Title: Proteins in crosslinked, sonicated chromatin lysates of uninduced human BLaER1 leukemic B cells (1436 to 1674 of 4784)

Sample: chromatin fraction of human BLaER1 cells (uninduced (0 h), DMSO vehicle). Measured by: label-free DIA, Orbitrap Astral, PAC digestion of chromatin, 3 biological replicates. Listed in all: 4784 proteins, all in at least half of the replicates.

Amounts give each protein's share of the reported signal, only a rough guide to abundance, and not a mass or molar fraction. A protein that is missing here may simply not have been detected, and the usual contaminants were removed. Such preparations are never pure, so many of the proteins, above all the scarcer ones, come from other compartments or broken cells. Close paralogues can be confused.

gene,description,amount (ppm),seen_in,annotated_in
PRPF31,U4/U6 small nuclear ribonucleoprotein Prp31,41,3/3,nucleus and cajal body
SYNE3,Nesprin-3,41,3/3,nucleus and rough endoplasmic reticulum
GIT1,ARF GTPase-activating protein GIT1,41,3/3,cytoplasm and synapse
ZC3H15,Zinc finger CCCH domain-containing protein 15,41,3/3,cytoplasm and nucleus
SASH3,SAM and SH3 domain-containing protein 3,41,3/3,
CHMP4B,Charged multivesicular body protein 4b,41,3/3,cytoplasm and cytosol
STT3A,Dolichyl-diphosphooligosaccharide--protein glycosyltransferase subunit STT3A,40,3/3,endoplasmic reticulum
FAM98B,Protein FAM98B,40,3/3,nucleus and cytoplasm
SMARCB1,SWI/SNF-related matrix-associated actin-dependent regulator of chromatin subfamily B member 1,40,3/3,nucleus
RNASEH2C,Ribonuclease H2 subunit C,40,3/3,nucleus
SCFD1,Sec1 family domain-containing protein 1,40,3/3,cytoplasm and endoplasmic reticulum
MYDGF,Myeloid-derived growth factor,40,3/3,secreted and endoplasmic reticulum
MARCKSL1,MARCKS-related protein,40,3/3,cytoplasm and cytoskeleton
GTPBP1,GTP-binding protein 1,40,3/3,cytoplasm
PFAS,Phosphoribosylformylglycinamidine synthase,40,3/3,cytoplasm
PAPOLA,Poly(A) polymerase alpha,40,3/3,cytoplasm and nucleus
THOC3,THO complex subunit 3,40,3/3,nucleus
MAP1LC3B2/MAP1LC3B,Microtubule-associated protein 1 light chain 3 beta 2,40,3/3,cytoplasmic vesicle and autophagosome membrane
TIMM9,Mitochondrial import inner membrane translocase subunit Tim9,40,3/3,mitochondrion
GLG1,Golgi apparatus protein 1,40,3/3,Golgi and cytoplasm
MICAL1,[F-actin]-monooxygenase MICAL1,40,3/3,cytoplasm and cytoskeleton
RCSD1,CapZ-interacting protein,40,3/3,
HGS,Hepatocyte growth factor-regulated tyrosine kinase substrate,40,3/3,cytoplasm and early endosome membrane
EHD1,EH domain-containing protein 1,39,3/3,recycling endosome membrane and early endosome membrane
CISD2,CDGSH iron-sulfur domain-containing protein 2,39,3/3,endoplasmic reticulum and mitochondrion
CTNNA1,Catenin alpha-1,39,3/3,cytoplasm and cytoskeleton
ADRM1,Proteasomal ubiquitin receptor ADRM1,39,3/3,cytoplasm and nucleus
NDUFA2,NADH dehydrogenase [ubiquinone] 1 alpha subcomplex subunit 2,39,3/3,mitochondrion
POLE4,DNA polymerase epsilon subunit 4,39,3/3,nucleus
DCTPP1,dCTP pyrophosphatase 1,39,3/3,mitochondrion and nucleus
ACAD9,"Complex I assembly factor ACAD9, mitochondrial",39,3/3,mitochondrion
GRSF1,G-rich sequence factor 1,39,3/3,mitochondrion and cytoplasm
MCRIP1,Mapk-regulated corepressor-interacting protein 1,39,3/3,nucleus and cytoplasm
GEMIN5,Gem-associated protein 5,39,3/3,nucleus and nucleoplasm
GPS1,COP9 signalosome complex subunit 1,39,3/3,cytoplasm and nucleus
HIP1R,Huntingtin-interacting protein 1-related protein,39,3/3,cytoplasm and perinuclear region
MCAM,Cell surface glycoprotein MUC18,39,3/3,membrane
ZNF608,Zinc finger protein 608,39,3/3,
CDK5RAP3,CDK5 regulatory subunit-associated protein 3,39,3/3,endoplasmic reticulum and cytoplasm
ARHGAP45,Rho GTPase-activating protein 45,39,3/3,cytoplasm and cell projection
SEC11A,Signal peptidase complex catalytic subunit SEC11A,39,3/3,endoplasmic reticulum
LTA4H,Leukotriene A-4 hydrolase,39,3/3,cytoplasm
GINS1,DNA replication complex GINS protein PSF1,39,3/3,nucleus and chromosome
DCTN1,Dynactin subunit 1,39,3/3,cytoplasm and cytoskeleton
MARCKS,Myristoylated alanine-rich C-kinase substrate,38,3/3,cell membrane and cytoplasm
NAA10,N-alpha-acetyltransferase 10,38,3/3,cytoplasm and nucleus
NME3,Nucleoside diphosphate kinase 3,38,3/3,mitochondrion and cytoplasm
GNPDA1,Glucosamine-6-phosphate deaminase 1,38,2/3,cytoplasm
MYH14,Myosin-14,38,3/3,
GALK1,Galactokinase,38,3/3,
UBE2O,(E3-independent) E2 ubiquitin-conjugating enzyme,38,3/3,cytoplasm and nucleus
FAM107B,Protein FAM107B,38,3/3,
PPP3CA,Protein phosphatase 3 catalytic subunit alpha,38,3/3,cytoplasm and cell membrane
WARS1,"Tryptophan--tRNA ligase, cytoplasmic",38,3/3,cytoplasm
PYCR2,Pyrroline-5-carboxylate reductase 2,38,3/3,cytoplasm and mitochondrion
CSRP1,Cysteine and glycine-rich protein 1,38,3/3,nucleus
RPRD1B,Regulation of nuclear pre-mRNA domain-containing protein 1B,38,3/3,nucleus
MAPRE2,Microtubule-associated protein RP/EB family member 2,38,3/3,cytoplasm and cytoskeleton
PPP5C,Serine/threonine-protein phosphatase 5,38,3/3,nucleus and cytoplasm
SEC63,Translocation protein SEC63 homolog,38,3/3,endoplasmic reticulum
DIDO1,Death-inducer obliterator 1,38,3/3,cytoplasm and nucleus
ALDH9A1,4-trimethylaminobutyraldehyde dehydrogenase,38,3/3,cytoplasm and cytosol
EMD,Emerin,38,3/3,nucleus
ELMO1,Engulfment and cell motility protein 1,38,3/3,cytoplasm and cell membrane
CDK11B,Cyclin-dependent kinase 11B,38,3/3,cytoplasm and nucleus
CSK,Tyrosine-protein kinase CSK,38,3/3,cytoplasm and cell membrane
GINS3,DNA replication complex GINS protein PSF3,37,3/3,nucleus and chromosome
CCDC47,PAT complex subunit CCDC47,37,3/3,endoplasmic reticulum and rough endoplasmic reticulum membrane
DCTN3,Dynactin subunit 3,37,3/3,cytoplasm and cytoskeleton
AP1B1,AP-1 complex subunit beta-1,37,3/3,Golgi and cytoplasmic vesicle
MRPL1,Large ribosomal subunit protein uL1m,37,3/3,mitochondrion
LIG1,DNA ligase 1,37,3/3,nucleus
FIP1L1,Pre-mRNA 3'-end-processing factor FIP1,37,3/3,nucleus
MTREX,Exosome RNA helicase MTR4,37,3/3,nucleus and nucleoplasm
DDX18,ATP-dependent RNA helicase DDX18,37,3/3,nucleus and nucleolus
ITGA4,Integrin alpha-4,37,3/3,membrane
ATP6V1C1,V-type proton ATPase subunit C 1,37,3/3,cytoplasmic vesicle and secretory vesicle
TECR,Very-long-chain enoyl-CoA reductase,37,3/3,endoplasmic reticulum
NELFCD,Negative elongation factor C/D,37,3/3,nucleus
DIMT1,Dimethyladenosine transferase,37,3/3,nucleus and nucleoplasm
ARMC1,Armadillo repeat-containing protein 1,37,3/3,cytoplasm and mitochondrion
DOCK10,Dedicator of cytokinesis protein 10,37,3/3,nucleus and cytoplasm
AQR,RNA helicase aquarius,37,3/3,nucleus and nucleoplasm
RBM10,RNA-binding protein 10,37,3/3,nucleus
MRPL58,Large ribosomal subunit protein mL62,37,3/3,mitochondrion
LAMTOR1,Ragulator complex protein LAMTOR1,37,3/3,lysosome and late endosome membrane
VIRMA,Protein virilizer homolog,37,3/3,nucleus and nucleoplasm
BPTF,Nucleosome-remodeling factor subunit BPTF,37,3/3,cytoplasm and nucleus
DENND4C,DENN domain-containing protein 4C,37,3/3,cytoplasmic vesicle membrane and cell membrane
TSR1,Pre-rRNA-processing protein TSR1 homolog,37,3/3,nucleus and nucleolus
ANXA4,Annexin A4,37,3/3,zymogen granule membrane
SRP54,Signal recognition particle subunit SRP54,37,3/3,nucleus and cytoplasm
APEH,Acylamino-acid-releasing enzyme,37,3/3,cytoplasm
BOP1,Ribosome biogenesis protein BOP1,37,3/3,nucleus and nucleolus
HK2,Hexokinase-2,37,3/3,mitochondrion and cytoplasm
SPCS3,Signal peptidase complex subunit 3,37,3/3,endoplasmic reticulum
PBRM1,Protein polybromo-1,37,3/3,nucleus
PNO1,RNA-binding protein PNO1,37,3/3,nucleus and nucleolus
PLPBP,Pyridoxal phosphate homeostasis protein,37,3/3,
PPP1R8,Nuclear inhibitor of protein phosphatase 1,37,3/3,nucleus and cytoplasm
GABARAPL2,Gamma-aminobutyric acid receptor-associated protein-like 2,37,3/3,cytoplasmic vesicle and autophagosome
CSTF1,Cleavage stimulation factor subunit 1,37,3/3,nucleus
SIN3A,Paired amphipathic helix protein Sin3a,36,3/3,nucleus and nucleolus
SMCHD1,Structural maintenance of chromosomes flexible hinge domain-containing protein 1,36,3/3,chromosome
CASP2,Caspase-2,36,3/3,
AGFG1,Arf-GAP domain and FG repeat-containing protein 1,36,3/3,nucleus and cytoplasmic vesicle
TOMM40,Mitochondrial import receptor subunit TOM40 homolog,36,3/3,mitochondrion
DPYSL4,Dihydropyrimidinase-related protein 4,36,3/3,cytoplasm
ERG,Transcriptional regulator ERG,36,3/3,nucleus and cytoplasm
CD2AP,CD2-associated protein,36,3/3,cytoplasm and cytoskeleton
APBB1IP,Amyloid beta A4 precursor protein-binding family B member 1-interacting protein,36,3/3,cell membrane and cell projection
FTSJ3,pre-rRNA 2'-O-ribose RNA methyltransferase FTSJ3,36,3/3,nucleus and nucleolus
UBE2S,Ubiquitin-conjugating enzyme E2 S,36,3/3,
MRPL46,Large ribosomal subunit protein mL46,36,3/3,mitochondrion
SRPK1,SRSF protein kinase 1,36,3/3,cytoplasm and nucleus
DERL1,Derlin-1,36,3/3,endoplasmic reticulum
MAGT1,Dolichyl-diphosphooligosaccharide--protein glycosyltransferase subunit MAGT1,36,3/3,cell membrane and endoplasmic reticulum
MRPL43,Large ribosomal subunit protein mL43,36,3/3,mitochondrion
SACM1L,Phosphatidylinositol-3-phosphatase SAC1,36,3/3,endoplasmic reticulum and Golgi
SPCS2,Signal peptidase complex subunit 2,36,3/3,endoplasmic reticulum
VAV1,Proto-oncogene vav,36,3/3,
DAP3,Small ribosomal subunit protein mS29,36,3/3,mitochondrion
TIMM8B,Mitochondrial import inner membrane translocase subunit Tim8 B,36,3/3,mitochondrion
IDH3A,"Isocitrate dehydrogenase [NAD] subunit alpha, mitochondrial",36,3/3,mitochondrion
CHMP2A,Charged multivesicular body protein 2a,36,3/3,late endosome membrane and nucleus
ARF6,ADP-ribosylation factor 6,36,3/3,cytoplasm and cytosol
ADAM10,Disintegrin and metalloproteinase domain-containing protein 10,36,3/3,cell membrane and Golgi
NSUN5,28S rRNA (cytosine-C(5))-methyltransferase,36,3/3,nucleus and nucleolus
SMNDC1,Survival of motor neuron-related-splicing factor 30,36,3/3,nucleus and cajal body
SPAG7,Sperm-associated antigen 7,36,3/3,nucleus
SUGP2,SURP and G-patch domain-containing protein 2,36,3/3,nucleus
USP39,Ubiquitin carboxyl-terminal hydrolase 39,36,3/3,nucleus
MAGED2,Melanoma-associated antigen D2,35,3/3,
HSPBP1,Hsp70-binding protein 1,35,3/3,
PELP1,"Proline-, glutamic acid- and leucine-rich protein 1",35,3/3,nucleus and nucleolus
PPME1,Protein phosphatase methylesterase 1,35,3/3,
NFKB1,Nuclear factor NF-kappa-B p105 subunit,35,3/3,cytoplasm and nucleus
CPSF1,Cleavage and polyadenylation specificity factor subunit 1,35,3/3,nucleus and nucleoplasm
BOLA2,BolA-like protein 2,35,3/3,cytoplasm and nucleus
FKBP8,Peptidyl-prolyl cis-trans isomerase FKBP8,35,3/3,mitochondrion
NOP16,Nucleolar protein 16,35,3/3,nucleus and nucleolus
BMI1,Polycomb complex protein BMI-1,35,3/3,nucleus and cytoplasm
GTF2F2,General transcription factor IIF subunit 2,35,3/3,nucleus
ECI2,Enoyl-CoA delta isomerase 2,35,3/3,mitochondrion and peroxisome
NIPSNAP2,Protein NipSnap homolog 2,35,3/3,mitochondrion
MYLK,"Myosin light chain kinase, smooth muscle",35,3/3,cytoplasm and cell projection
CHD1,Chromodomain-helicase-DNA-binding protein 1,34,3/3,nucleus and cytoplasm
ECPAS,Proteasome adapter and scaffold protein ECM29,34,3/3,endoplasmic reticulum and endosome
LSM8,U6 snRNA-associated Sm-like protein LSm8,34,3/3,nucleus
NUP214,Nuclear pore complex protein Nup214,34,3/3,nucleus and nuclear pore complex
DBR1,Lariat debranching enzyme,34,3/3,nucleus
CTBP1,C-terminal-binding protein 1,34,3/3,cytoplasm and nucleus
GNL1,Guanine nucleotide-binding protein-like 1,34,3/3,
ELF1,ETS-related transcription factor Elf-1,34,3/3,nucleus
UTP14A,U3 small nucleolar RNA-associated protein 14 homolog A,34,3/3,nucleus and nucleolus
MRE11,Double-strand break repair protein MRE11,34,3/3,nucleus and chromosome
PRKACA,cAMP-dependent protein kinase catalytic subunit alpha,34,3/3,cytoplasm and cell membrane
GFPT1,Glutamine--fructose-6-phosphate aminotransferase [isomerizing] 1,34,3/3,
EXOSC5,Exosome complex component RRP46,34,3/3,nucleus and nucleolus
QKI,KH domain-containing RNA-binding protein QKI,34,3/3,nucleus and cytoplasm
NIPSNAP3A,Protein NipSnap homolog 3A,34,3/3,cytoplasm and cytosol
PSMG3,Proteasome assembly chaperone 3,34,3/3,
DNAJB11,DnaJ homolog subfamily B member 11,34,3/3,endoplasmic reticulum
PEX14,Peroxisomal membrane protein PEX14,34,3/3,peroxisome
NARS2,Asparaginyl-tRNA synthetase,34,3/3,mitochondrion
TFG,Protein TFG,33,3/3,endoplasmic reticulum
ATP6V1G1,V-type proton ATPase subunit G 1,33,3/3,apical cell membrane
ZMPSTE24,CAAX prenyl protease 1 homolog,33,3/3,endoplasmic reticulum and nucleus
MAP4K4,Mitogen-activated protein kinase kinase kinase kinase 4,33,3/3,cytoplasm
PTEN,"Phosphatidylinositol 3,4,5-trisphosphate 3-phosphatase and dual-specificity protein phosphatase PTEN",33,3/3,cytoplasm and nucleus
CLN6,Ceroid-lipofuscinosis neuronal protein 6,33,3/3,endoplasmic reticulum
MRPS7,Small ribosomal subunit protein uS7m,33,3/3,mitochondrion
NAA50,N-alpha-acetyltransferase 50,33,3/3,cytoplasm and nucleus
SYK,Tyrosine-protein kinase SYK,33,3/3,cell membrane and cytoplasm
SH3GLB1,Endophilin-B1,33,3/3,cytoplasm and Golgi
GOLGA3,Golgin subfamily A member 3,33,3/3,cytoplasm and Golgi
SLC25A1,"Tricarboxylate transport protein, mitochondrial",33,3/3,mitochondrion
SDCBP,Syntenin-1,33,3/3,cell junction and focal adhesion
CLPX,"ATP-dependent clpX-like chaperone, mitochondrial",33,3/3,mitochondrion
BTAF1,TATA-binding protein-associated factor 172,33,3/3,nucleus
IARS2,"Isoleucine--tRNA ligase, mitochondrial",33,3/3,mitochondrion
GRHPR,Glyoxylate reductase/hydroxypyruvate reductase,33,3/3,
SCRIB,Protein scribble homolog,33,3/3,cell membrane and cell junction
SEPHS1,"Selenide, water dikinase 1",33,3/3,cell membrane and nucleus
FAM120A,Constitutive coactivator of PPAR-gamma-like protein 1,33,3/3,cytoplasm and cell membrane
NUP88,Nuclear pore complex protein Nup88,33,3/3,nucleus and nuclear pore complex
PDCL3,Phosducin-like protein 3,33,3/3,cytoplasm and perinuclear region
TRMT6,tRNA (adenine(58)-N(1))-methyltransferase non-catalytic subunit TRM6,33,3/3,nucleus
LGALS1,Galectin-1,33,3/3,secreted and extracellular space
JPT1,Jupiter microtubule associated homolog 1,33,3/3,nucleus and cytoplasm
DCK,Deoxycytidine kinase,33,3/3,nucleus
RWDD4,RWD domain-containing protein 4,33,3/3,
MRPL53,Large ribosomal subunit protein mL53,33,3/3,mitochondrion
CUL3,Cullin-3,33,3/3,nucleus and Golgi
ERLIN2,Erlin-2,33,3/3,endoplasmic reticulum
TBC1D15,TBC1 domain family member 15,33,3/3,cytoplasm
DNAJA3,"DnaJ homolog subfamily A member 3, mitochondrial",33,3/3,mitochondrion and cytoplasm
ASMTL,Probable bifunctional dTTP/UTP pyrophosphatase/methyltransferase protein,33,3/3,
MIA3,Transport and Golgi organization protein 1 homolog,33,3/3,endoplasmic reticulum
WDR70,WD repeat-containing protein 70,33,3/3,
HPS4,BLOC-3 complex member HPS4,33,3/3,
ZMIZ1,Zinc finger MIZ domain-containing protein 1,32,3/3,nucleus and nucleoplasm
NOMO3/NOMO2,BOS complex subunit NOMO3,32,3/3,endoplasmic reticulum
CWC15,Spliceosome-associated protein CWC15 homolog,32,3/3,nucleus
SART1,U4/U6.U5 tri-snRNP-associated protein 1,32,3/3,nucleus
COPS7B,COP9 signalosome complex subunit 7b,32,3/3,cytoplasm and nucleus
SSBP2,Single-stranded DNA-binding protein 2,32,3/3,nucleus
CPOX,"Oxygen-dependent coproporphyrinogen-III oxidase, mitochondrial",32,3/3,mitochondrion
MTA1,Metastasis-associated protein MTA1,32,3/3,nucleus and cytoplasm
LEO1,RNA polymerase-associated protein LEO1,32,3/3,nucleus
RBM26,RNA-binding protein 26,32,3/3,
CALU,Calumenin,32,3/3,endoplasmic reticulum and Golgi
ARFGAP2,ADP-ribosylation factor GTPase-activating protein 2,32,3/3,cytoplasm and Golgi
ARRB2,Beta-arrestin-2,32,3/3,cytoplasm and nucleus
SKIC8,Superkiller complex protein 8,32,3/3,nucleus and cytoplasm
HDHD5,Haloacid dehalogenase-like hydrolase domain-containing 5,32,3/3,
CORO1B,Coronin-1B,32,3/3,cytoplasm and cytoskeleton
RCOR1,REST corepressor 1,32,3/3,nucleus
CARS1,"Cysteine--tRNA ligase, cytoplasmic",32,3/3,cytoplasm
DOK3,Docking protein 3,32,3/3,cytoplasm and cell membrane
SLC16A1,Monocarboxylate transporter 1,32,3/3,cell membrane and basolateral cell membrane
AAAS,Aladin,32,3/3,nucleus and nuclear pore complex
LSM1,U6 snRNA-associated Sm-like protein LSm1,32,3/3,cytoplasm and p-body
TM9SF3,Transmembrane 9 superfamily member 3,32,3/3,membrane
UFL1,E3 UFM1-protein ligase 1,32,3/3,endoplasmic reticulum and cytoplasm
NDRG3,Protein NDRG3,32,3/3,
NEK9,Serine/threonine-protein kinase Nek9,32,3/3,cytoplasm and nucleus
RAB6A,Ras-related protein Rab-6A,31,3/3,Golgi and cytoplasmic vesicle
OSTF1,Osteoclast-stimulating factor 1,31,3/3,cytoplasm
CUL4A,Cullin-4A,31,3/3,
STK39,STE20/SPS1-related proline-alanine-rich protein kinase,31,3/3,cytoplasm and nucleus
HDGFL3,Hepatoma-derived growth factor-related protein 3,31,3/3,nucleus
STAT1,Signal transducer and activator of transcription 1-alpha/beta,31,3/3,cytoplasm and nucleus
NOC2L,Nucleolar complex protein 2 homolog,31,3/3,nucleus and nucleoplasm
KIF2C,Kinesin-like protein KIF2C,31,3/3,cytoplasm and cytoskeleton
PRKRA,Interferon-inducible double-stranded RNA-dependent protein kinase activator A,31,3/3,cytoplasm and perinuclear region
KIF15,Kinesin-like protein KIF15,31,3/3,cytoplasm and cytoskeleton
TPRKB,EKC/KEOPS complex subunit TPRKB,31,3/3,cytoplasm and cytosol
PPP2R5D,Serine/threonine-protein phosphatase 2A 56 kDa regulatory subunit delta isoform,31,3/3,cytoplasm and nucleus